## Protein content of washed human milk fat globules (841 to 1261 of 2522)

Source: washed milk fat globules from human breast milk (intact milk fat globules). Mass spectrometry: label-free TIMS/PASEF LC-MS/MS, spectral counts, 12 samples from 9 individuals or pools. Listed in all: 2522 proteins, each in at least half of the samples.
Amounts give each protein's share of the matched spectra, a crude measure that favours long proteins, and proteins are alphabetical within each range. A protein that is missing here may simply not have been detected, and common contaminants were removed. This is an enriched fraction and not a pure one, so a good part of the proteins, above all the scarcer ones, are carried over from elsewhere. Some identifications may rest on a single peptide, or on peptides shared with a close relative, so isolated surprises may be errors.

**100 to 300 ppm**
Acetoacetyl-CoA synthetase (AACS); ATP-binding cassette sub-family E member 1 (ABCE1); Costars family protein ABRACL (ABRACL); Acetyl-CoA acetyltransferase, mitochondrial (ACAT1); Beta-centractin (ACTR1B); Aminoacylase-1 (ACY1); Disintegrin and metalloproteinase domain-containing protein 10 (ADAM10); Disintegrin and metalloproteinase domain-containing protein 9 (ADAM9).
Adhesion G protein-coupled receptor E5 (ADGRE5); Alcohol dehydrogenase class-3 (ADH5); Glycogen debranching enzyme (AGL); 1-acyl-sn-glycerol-3-phosphate acyltransferase alpha (AGPAT1); 1-acyl-sn-glycerol-3-phosphate acyltransferase delta (AGPAT4); Agrin (AGRN); Activator of 90 kDa heat shock protein ATPase homolog 1 (AHSA1); Axin interactor, dorsalization-associated protein (AIDA).
Aminoacyl tRNA synthase complex-interacting multifunctional protein 2 (AIMP2); Delta-aminolevulinic acid dehydratase (ALAD); Mitochondrial 10-formyltetrahydrofolate dehydrogenase (ALDH1L2); Alpha-1,3/1,6-mannosyltransferase ALG2 (ALG2); Angiopoietin-related protein 4 (ANGPTL4); Anoctamin-10 (ANO10); AP-1 complex subunit gamma-1 (AP1G1); AP-2 complex subunit alpha-2 (AP2A2/AP2A1).
AP-3 complex subunit beta-1 (AP3B1/AP3B2); AP-3 complex subunit delta-1 (AP3D1); Acylamino-acid-releasing enzyme (APEH); Apolipoprotein B receptor (APOBR); ADP-ribosylation factor 5 (ARF5); Arfaptin-1 (ARFIP1); ADP-ribosylation factor-like protein 4A (ARL4A); Actin-related protein 2/3 complex subunit 3 (ARPC3).
Aspartoacylase (ASPA); Bifunctional purine biosynthesis protein ATIC (ATIC); ATP synthase F(1) complex subunit gamma, mitochondrial (ATP5F1C); ATP synthase F(0) complex subunit f, mitochondrial (ATP5MF); ATP synthase peripheral stalk subunit b, mitochondrial (ATP5PB); ATP synthase peripheral stalk subunit OSCP, mitochondrial (ATP5PO); V-type proton ATPase 116 kDa subunit a 1 (ATP6V0A1); V-type proton ATPase subunit d 1 (ATP6V0D1).
V-type proton ATPase subunit D (ATP6V1D); V-type proton ATPase subunit E 1 (ATP6V1E1); V-type proton ATPase subunit G 1 (ATP6V1G1); V-type proton ATPase subunit H (ATP6V1H); Phospholipid-transporting ATPase IC (ATP8B1); Attractin (ATRN); Large proline-rich protein BAG6 (BAG6); Branched-chain-amino-acid aminotransferase, mitochondrial (BCAT2).
Myc box-dependent-interacting protein 1 (BIN1); Bleomycin hydrolase (BLMH); 3'(2'),5'-bisphosphate nucleotidase 1 (BPNT1); BRO1 domain-containing protein BROX (BROX); Transcription factor BTF3 homolog 4 (BTF3L4); Butyrophilin subfamily 3 member A1 (BTN3A1); eIF5-mimic protein 2 (BZW1); eIF5-mimic protein 1 (BZW2).
Ester hydrolase C11orf54 (C11orf54); UPF0729 protein C18orf32 (C18orf32); Carbonic anhydrase 2 (CA2); Calcium-binding protein 39-like (CAB39L); Calcyclin-binding protein (CACYBP); Calretinin (CALB2); Soluble calcium-activated nucleotidase 1 (CANT1); F-actin-uncapping protein LRRC16A (CARMIL1).
Caspase-3 (CASP3); Caspase-6 (CASP6); Calpastatin (CAST); Cystathionine beta-synthase (CBS); CD2-associated protein (CD2AP); Complement decay-accelerating factor (CD55); CD82 antigen (CD82); CDC42 small effector protein 2 (CDC42SE2).
Charged multivesicular body protein 3 (CHMP3); Charged multivesicular body protein 4b (CHMP4B); Charged multivesicular body protein 5 (CHMP5); Charged multivesicular body protein 7 (CHMP7); Chloride intracellular channel protein 4 (CLIC4); Lipid scramblase CLPTM1L (CLPTM1L); Calponin-2 (CNN2); Procollagen galactosyltransferase 1 (COLGALT1).
COP9 signalosome complex subunit 3 (COPS3); COP9 signalosome complex subunit 5 (COPS5); COP9 signalosome complex subunit 7a (COPS7A); Coatomer subunit zeta-1 (COPZ1); Atrial natriuretic peptide-converting enzyme (CORIN); Ceruloplasmin (CP); Copine-1 (CPNE1); Copine-2 (CPNE2).
Ceramide-1-phosphate transfer protein (CPTP); Cysteine-rich protein 2 (CRIP2); Adapter molecule crk (CRK); Quinone oxidoreductase (CRYZ); Exportin-2 (CSE1L); Granulocyte-macrophage colony-stimulating factor receptor subunit alpha (CSF2RA); Casein kinase II subunit alpha (CSNK2A1); Cystatin-B (CSTB).
Carboxy-terminal domain RNA polymerase II polypeptide A small phosphatase 1 (CTDSP1); Src substrate cortactin (CTTN); Cytochrome b5 type B (CYB5B); NADH-cytochrome b5 reductase 3 (CYB5R3); Cytochrome P450 20A1 (CYP20A1); CYFIP-related Rac1 interactor B (CYRIB); Drebrin-like protein (DBNL); Putative hydrolase DDAH2 (DDAH2).
Density-regulated protein (DENR); 7-dehydrocholesterol reductase (DHCR7); Dehydrodolichyl diphosphate synthase complex subunit DHDDS (DHDDS); Short-chain dehydrogenase/reductase 3 (DHRS3); Dehydrogenase/reductase SDR family member 4 (DHRS4); Polyprenol dehydrogenase (DHRSX); Protein diaphanous homolog 1 (DIAPH1); DnaJ homolog subfamily B member 1 (DNAJB1).
DnaJ homolog subfamily B member 6 (DNAJB6); Developmentally-regulated GTP-binding protein 1 (DRG1); Cytoplasmic dynein 1 light intermediate chain 1 (DYNC1LI1); Dynein light chain 1, cytoplasmic (DYNLL1); Dynein light chain 2, cytoplasmic (DYNLL2); Proteasome adapter and scaffold protein ECM29 (ECPAS); Eukaryotic translation elongation factor 1 epsilon-1 (EEF1E1); EF-hand domain-containing protein D1 (EFHD1).
Eukaryotic translation initiation factor 1 (EIF1); Eukaryotic translation initiation factor 1A, X-chromosomal (EIF1AX); Translation initiation factor eIF2B subunit alpha (EIF2B1); Translation initiation factor eIF2B subunit epsilon (EIF2B5); Eukaryotic translation initiation factor 3 subunit G (EIF3G); Eukaryotic translation initiation factor 3 subunit K (EIF3K); Eukaryotic translation initiation factor 4 gamma 2 (EIF4G2); Eukaryotic translation initiation factor 5 (EIF5).
Eukaryotic translation initiation factor 5B (EIF5B); Echinoderm microtubule-associated protein-like 2 (EML2); Enolase-phosphatase E1 (ENOPH1); Epidermal growth factor receptor kinase substrate 8-like protein 2 (EPS8L2); Endoplasmic reticulum-Golgi intermediate compartment protein 1 (ERGIC1); Extended synaptotagmin-1 (ESYT1); Tissue factor (F3); Fatty acid-binding protein, brain (FABP7).
Fumarate hydratase, mitochondrial (FH); Mitochondrial fission 1 protein (FIS1); Tyrosine-protein kinase FRK (FRK); Fascin (FSCN1); Ras GTPase-activating protein-binding protein 2 (G3BP2); Growth arrest-specific protein 6 (GAS6); Grancalcin (GCA); GTP cyclohydrolase 1 feedback regulatory protein (GCHFR).
Glutamate--cysteine ligase catalytic subunit (GCLC); Rab GDP dissociation inhibitor alpha (GDI1); ATPase GET3 (GET3); Glutathione hydrolase 5 proenzyme (GGT5); Beta-galactosidase (GLB1); Glutaredoxin-1 (GLRX); Glutaredoxin-3 (GLRX3); Glycolipid transfer protein (GLTP).
Guanine nucleotide-binding protein G(i) subunit alpha-1 (GNAI1); Golgin subfamily A member 7 (GOLGA7); Protein GOLM2 (GOLM2); Glycerol-3-phosphate acyltransferase 3 (GPAT3); Glycerol-3-phosphate dehydrogenase 1-like protein (GPD1L); Gephyrin (GPHN); Eukaryotic peptide chain release factor GTP-binding subunit ERF3A (GSPT1); Glutathione S-transferase Mu 1 (GSTM1).
Glutathione S-transferase P (GSTP1); Maleylacetoacetate isomerase (GSTZ1); Guanylate kinase (GUK1); Glycogen [starch] synthase, muscle (GYS1); Histone H2A type 1-B/E (H2AC4/H2AC25); Hydroxyacyl-coenzyme A dehydrogenase, mitochondrial (HADH); Trifunctional enzyme subunit alpha, mitochondrial (HADHA); Trifunctional enzyme subunit beta, mitochondrial (HADHB).
Histidine--tRNA ligase, cytoplasmic (HARS1); Haloacid dehalogenase-like hydrolase domain-containing protein 2 (HDHD2); Protein HID1 (HID1); Adenosine 5'-monophosphoramidase HINT1 (HINT1); Signal peptide peptidase (HM13); Hydroxymethylglutaryl-CoA synthase, cytoplasmic (HMGCS1); Heme oxygenase 2 (HMOX2); Histamine N-methyltransferase (HNMT).
Haptoglobin (HP); 3-hydroxyacyl-CoA dehydrogenase type-2 (HSD17B10); Isopentenyl-diphosphate Delta-isomerase 1 (IDI1); Immunoglobulin heavy constant gamma 3 (IGHG3); Interleukin-6 receptor subunit beta (IL6ST); 2-hydroxyacyl-CoA lyase 2 (ILVBL); Inositol polyphosphate-5-phosphatase A (INPP5A); Importin-5 (IPO5).
Isochorismatase domain-containing protein 1 (ISOC1); Inositol 1,4,5-trisphosphate-gated calcium channel ITPR1 (ITPR1); ER lumen protein-retaining receptor 1 (KDELR1); ER lumen protein-retaining receptor 2 (KDELR2); Kininogen-1 (KNG1); Importin subunit alpha-3 (KPNA4); LanC-like protein 2 (LANCL2); La-related protein 1 (LARP1).
LIM and SH3 domain protein 1 (LASP1); Galectin-9 (LGALS9); Lysophosphatidylcholine acyltransferase 1 (LPCAT1); Leucine-rich alpha-2-glycoprotein (LRG1); Lymphocyte antigen 96 (LY96); Ly-6/neurotoxin-like protein 1 (LYNX1); Acyl-protein thioesterase 2 (LYPLA2); Dual specificity mitogen-activated protein kinase kinase 1 (MAP2K1).
Mitogen-activated protein kinase 1 (MAPK1); Mitogen-activated protein kinase 13 (MAPK13); Mitogen-activated protein kinase 3 (MAPK3); Microtubule-associated protein RP/EB family member 1 (MAPRE1); Methionine--tRNA ligase, cytoplasmic (MARS1); Matrilin-3 (MATN3); Methylcrotonoyl-CoA carboxylase beta chain, mitochondrial (MCCC2); MTOR-associated protein MEAK7 (MEAK7).
Mesoderm-specific transcript homolog protein (MEST); Methionine aminopeptidase 2 (METAP2); Alpha-1,3-mannosyl-glycoprotein 2-beta-N-acetylglucosaminyltransferase (MGAT1); E3 ubiquitin-protein ligase MGRN1 (MGRN1); Mannose-P-dolichol utilization defect 1 protein (MPDU1); Mannose-6-phosphate isomerase (MPI); 3-mercaptopyruvate sulfurtransferase (MPST); Ras-related protein M-Ras (MRAS).
Methylsterol monooxygenase 1 (MSMO1); Cytochrome c oxidase subunit 2 (MT-CO2); Protein LYRIC (MTDH); Diphosphomevalonate decarboxylase (MVD); Mevalonate kinase (MVK); Unconventional myosin-Ie (MYO1E); Nck-associated protein 1 (NCKAP1); NADH dehydrogenase [ubiquinone] 1 alpha subcomplex subunit 9, mitochondrial (NDUFA9).
Omega-amidase NIT2 (NIT2); Glycylpeptide N-tetradecanoyltransferase 1 (NMT1); Nephronectin (NPNT); NSFL1 cofactor p47 (NSFL1C); Dehydrodolichyl diphosphate synthase complex subunit NUS1 (NUS1); Protein odr-4 homolog (ODR4); 5-oxoprolinase (OPLAH); Calcium release-activated calcium channel protein 1 (ORAI1).
Protein OS-9 (OS9); Oxysterol-binding protein-related protein 2 (OSBPL2); Oxysterol-binding protein-related protein 9 (OSBPL9); Immunoglobulin alpha-2 heavy chain (P0DOX2); Immunoglobulin kappa light chain (P0DOX7); Phosphofurin acidic cluster sorting protein 1 (PACS1); Protein kinase C and casein kinase substrate in neurons protein 2 (PACSIN2); Protein kinase C and casein kinase substrate in neurons protein 3 (PACSIN3).
Platelet-activating factor acetylhydrolase IB subunit alpha2 (PAFAH1B2); Platelet-activating factor acetylhydrolase IB subunit alpha1 (PAFAH1B3); Protein PALS1 (PALS1); InaD-like protein (PATJ); Protein PBDC1 (PBDC1); Ethanolamine-phosphate cytidylyltransferase (PCYT2); Programmed cell death protein 10 (PDCD10); Programmed cell death protein 6 (PDCD6).
PDZ and LIM domain protein 5 (PDLIM5); Peroxisomal membrane protein PEX14 (PEX14); Phosphopentomutase (PGM2); Phosphoacetylglucosamine mutase (PGM3); Membrane-associated progesterone receptor component 2 (PGRMC2); Prohibitin-2 (PHB2); Phosphatidylinositol 4-kinase alpha (PI4KA); Piezo-type mechanosensitive ion channel component 1 (PIEZO1).
Pyridoxal phosphate homeostasis protein (PLPBP); Plastin-1 (PLS1); Phospholipid scramblase 1 (PLSCR1); Phosphomannomutase 2 (PMM2); Serum paraoxonase/arylesterase 2 (PON2); Protein phosphatase 1A (PPM1A); Serine/threonine-protein phosphatase 6 catalytic subunit (PPP6C); Thioredoxin-dependent peroxide reductase, mitochondrial (PRDX3).
Guanine nucleotide-exchange factor SEC12 (PREB); Prolyl endopeptidase (PREP); cAMP-dependent protein kinase catalytic subunit beta (PRKACB); cAMP-dependent protein kinase type II-beta regulatory subunit (PRKAR2B); Protein kinase C delta type (PRKCD); Prominin-2 (PROM2); Vitamin K-dependent protein S (PROS1); Phosphoribosyl pyrophosphate synthase-associated protein 1 (PRPSAP1).
Phosphoribosyl pyrophosphate synthase-associated protein 2 (PRPSAP2); Protein PRRC1 (PRRC1); Peroxiredoxin-like 2A (PRXL2A); Presenilin-1 (PSEN1); Proteasome subunit beta type-6 (PSMB6); Proteasome subunit beta type-7 (PSMB7); Prostaglandin E synthase 3 (PTGES3); Parathyroid hormone-related protein (PTHLH).
Protein tyrosine phosphatase type IVA 2 (PTP4A2); Peptidyl-tRNA hydrolase 2, mitochondrial (PTRH2); Transcriptional activator protein Pur-alpha (PURA); Peroxisomal membrane protein 4 (PXMP4); Dihydropteridine reductase (QDPR); Ras-related protein Rab-11B (RAB11B); Ras-related protein Rab-17 (RAB17); Ras-related protein Rab-23 (RAB23).
Ras-related protein Rab-24 (RAB24); Ras-related protein Rab-27A (RAB27A); Ras-related protein Rab-27B (RAB27B); Ras-related protein Rab-2B (RAB2B); Rab3 GTPase-activating protein catalytic subunit (RAB3GAP1); Ras-related protein Rab-7b (RAB7B); Ras-related protein Rab-8B (RAB8B); UV excision repair protein RAD23 homolog B (RAD23B).
Serine hydrolase RBBP9 (RBBP9); RNA-binding protein 47 (RBM47); Reticulocalbin-2 (RCN2); Retinol dehydrogenase 14 (RDH14); Protein RER1 (RER1); Rho-related GTP-binding protein RhoC (RHOC); Large ribosomal subunit protein uL5 (RPL11); Large ribosomal subunit protein eL13 (RPL13).
Large ribosomal subunit protein uL13 (RPL13A); Large ribosomal subunit protein eL18 (RPL18); Large ribosomal subunit protein eL20 (RPL18A); Large ribosomal subunit protein eL19 (RPL19); Large ribosomal subunit protein eL24 (RPL24); Large ribosomal subunit protein uL24 (RPL26); Large ribosomal subunit protein uL15 (RPL27A); Large ribosomal subunit protein eL28 (RPL28).
Large ribosomal subunit protein eL30 (RPL30); Large ribosomal subunit protein eL31 (RPL31); Large ribosomal subunit protein eL32 (RPL32); Large ribosomal subunit protein eL43 (RPL37A); Large ribosomal subunit protein eL38 (RPL38); Small ribosomal subunit protein uS11 (RPS14); Small ribosomal subunit protein uS12 (RPS23); Small ribosomal subunit protein eS26 (RPS26).
RNA-splicing ligase RtcB homolog (RTCB); RuvB-like 1 (RUVBL1); RuvB-like 2 (RUVBL2); Protein S100-A16 (S100A16); Serum amyloid A-4 protein (SAA4); Ribosome maturation protein SBDS (SBDS); Lysosome membrane protein 2 (SCARB2); Retinoid-inducible serine carboxypeptidase (SCPEP1).
Signal peptidase complex catalytic subunit SEC11A (SEC11A); Signal peptidase complex catalytic subunit SEC11C (SEC11C); Protein SEC13 homolog (SEC13); SEC14-like protein 2 (SEC14L2); Protein transport protein Sec24D (SEC24D); Septin-7 (SEPTIN7); Secreted frizzled-related protein 1 (SFRP1); Sphingosine-1-phosphate lyase 1 (SGPL1).
Endophilin-B1 (SH3GLB1); Sedoheptulokinase (SHPK); Shootin-1 (SHTN1); Sigma non-opioid intracellular receptor 1 (SIGMAR1); Nucleotide exchange factor SIL1 (SIL1); NAD-dependent protein deacetylase sirtuin-2 (SIRT2); Excitatory amino acid transporter 3 (SLC1A1); Solute carrier family 25 member 3 (SLC25A3).
ADP/ATP translocase 2 (SLC25A5); Solute carrier family 2, facilitated glucose transporter member 9 (SLC2A9); Solute carrier organic anion transporter family member 4C1 (SLCO4C1); STE20-like serine/threonine-protein kinase (SLK); Small integral membrane protein 1 (SMIM1); Sorting nexin-1 (SNX1); Sorting nexin-2 (SNX2); Sorting nexin-6 (SNX6).
Superoxide dismutase [Mn], mitochondrial (SOD2); Sclerostin domain-containing protein 1 (SOSTDC1); Signal peptidase complex subunit 1 (SPCS1); Squalene monooxygenase (SQLE); Sequestosome-1 (SQSTM1); Signal recognition particle subunit SRP72 (SRP72); Translocon-associated protein subunit gamma (SSR3); Hsc70-interacting protein (ST13).
Signal transducer and activator of transcription 5A (STAT5A); Signal transducer and activator of transcription 5B (STAT5B); Serine-threonine kinase receptor-associated protein (STRAP); Protein SGT1 homolog (SUGT1); Switch-associated protein 70 (SWAP70); Synaptotagmin-like protein 4 (SYTL4); Tumor-associated calcium signal transducer 2 (TACSTD2); TBC1 domain family member 4 (TBC1D4).
Protein TFG (TFG); Metalloproteinase inhibitor 1 (TIMP1); Tight junction protein 2 (TJP2); Toll-like receptor 4 (TLR4); Transmembrane 9 superfamily member 4 (TM9SF4); Protein lifeguard 3 (TMBIM1); Transmembrane channel-like protein 5 (TMC5); Calcium load-activated calcium channel (TMCO1).
Transmembrane emp24 domain-containing protein 3 (TMED3); Transmembrane protein 125 (TMEM125); Transmembrane protein 171 (TMEM171); Transmembrane protein 205 (TMEM205); Cell cycle control protein 50A (TMEM30A); Transmembrane protease serine 2 (TMPRSS2); Thioredoxin-related transmembrane protein 1 (TMX1); Protein disulfide-isomerase TMX3 (TMX3).
Tumor necrosis factor alpha-induced protein 8-like protein 2 (TNFAIP8L2); Quinone oxidoreductase PIG3 (TP53I3); Tumor protein D53 (TPD52L1); Tumor protein p63-regulated gene 1-like protein (TPRG1L); Tripartite motif-containing protein 16 (TRIM16); Tumor susceptibility gene 101 protein (TSG101); Twinfilin-1 (TWF1); Thioredoxin (TXN).
Thioredoxin domain-containing protein 12 (TXNDC12); Thioredoxin reductase 1, cytoplasmic (TXNRD1); Thymidine phosphorylase (TYMP); UDP-N-acetylhexosamine pyrophosphorylase (UAP1/UAP1L1); Ubiquitin-conjugating enzyme E2 G2 (UBE2G2); Ubiquitin-conjugating enzyme E2 variant 1 (UBE2V1); Ubiquilin-1 (UBQLN1); E3 ubiquitin-protein ligase UBR4 (UBR4).
UBX domain-containing protein 4 (UBXN4); UBX domain-containing protein 6 (UBXN6); Ubiquitin carboxyl-terminal hydrolase isozyme L3 (UCHL3); Regulator of nonsense transcripts 1 (UPF1); Cytochrome b-c1 complex subunit 1, mitochondrial (UQCRC1); Ubiquitin carboxyl-terminal hydrolase 15 (USP15); Vesicle-associated membrane protein 8 (VAMP8); Vesicle-associated membrane protein-associated protein B/C (VAPB).
Vasodilator-stimulated phosphoprotein (VASP); Vacuolar protein-sorting-associated protein 25 (VPS25); Vacuolar protein sorting-associated protein 26A (VPS26A); Vacuolar protein sorting-associated protein 4B (VPS4B); Vacuolar protein sorting-associated protein VTA1 homolog (VTA1); von Willebrand factor A domain-containing protein 1 (VWA1); WW domain-binding protein 2 (WBP2); WD repeat-containing protein 37 (WDR37).
Xaa-Pro aminopeptidase 1 (XPNPEP1); Y-box-binding protein 3 (YBX3); Zinc finger CCCH-type antiviral protein 1 (ZC3HAV1); Pancreatic adenocarcinoma up-regulated factor (ZG16B); CAAX prenyl protease 1 homolog (ZMPSTE24).